metS, Methionine--tRNA ligase in Staphylococcus aureus

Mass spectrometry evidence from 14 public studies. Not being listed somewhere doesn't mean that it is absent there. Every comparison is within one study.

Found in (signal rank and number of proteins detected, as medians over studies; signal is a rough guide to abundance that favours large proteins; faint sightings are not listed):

- cultured cells  rank 140 of 1300 (10 studies, middle half 95 to 200)

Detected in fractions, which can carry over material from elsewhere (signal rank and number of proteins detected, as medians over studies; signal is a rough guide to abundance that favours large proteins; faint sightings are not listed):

- cultured cells, insoluble fraction  rank 45 of 600 (1 study)
- cultured cells, culture medium  rank 150 of 950 (2 studies)
- cultured cells, cytoplasm  rank 210 of 730 (1 study)

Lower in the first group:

- S. aureus Newman cultured in TSB; crizotinib (0.5x MIC, 2 h) vs untreated: 1.7× (n=3)
- Staphylococcus aureus JE2 (MRSA) cultures grown on agar; growth in milk vs growth on BHI: 2.1× (n=5)
- Staphylococcus aureus JE2 (MRSA) cultures grown on agar; growth in milk vs growth on bovine serum: 2.7× (n=5)